**EPM2AIP1 – EPM2A interacting protein 1, Bos taurus**

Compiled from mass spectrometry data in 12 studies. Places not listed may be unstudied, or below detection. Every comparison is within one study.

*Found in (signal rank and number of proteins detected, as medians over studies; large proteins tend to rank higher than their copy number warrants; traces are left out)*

* arcuate nucleus — rank 510 of 4300 (1 study)
* anterior pituitary — rank 510 of 3800 (1 study)
* testis — rank 660 of 4400 (1 study)
* corpus luteum — rank 600 of 1700 (1 study)
* cumulus cells — rank 750 of 2100 (1 study)
* kidney — rank 1400 of 5200 (1 study)
* endometrial epithelial cells — rank 880 of 1700 (1 study)
* vitreous humor — rank 760 of 1200 (1 study)
* blastocyst — rank 1400 of 2300 (1 study)
* MDBK cells — rank 1700 of 3100 (1 study)
* MDBK cells (Bos taurus with Caprine alphaherpesvirus 1) — rank 1700 of 3100 (1 study)
* submandibular gland — rank 1800 of 3100 (1 study)

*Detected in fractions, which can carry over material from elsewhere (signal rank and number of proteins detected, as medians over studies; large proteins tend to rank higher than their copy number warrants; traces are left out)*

* vitreous humor, extracellular vesicles — rank 270 of 970 (1 study)

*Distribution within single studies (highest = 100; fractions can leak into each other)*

* ovarian cortex decellularized extracellular matrix 100, oviduct decellularized extracellular matrix 68, ovarian medulla decellularized extracellular matrix 65, endometrium decellularized extracellular matrix 43

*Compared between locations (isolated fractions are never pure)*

* Bos taurus decellularized extracellular matrix; ovarian cortex vs ovarian medulla: 1.6x higher (n=10)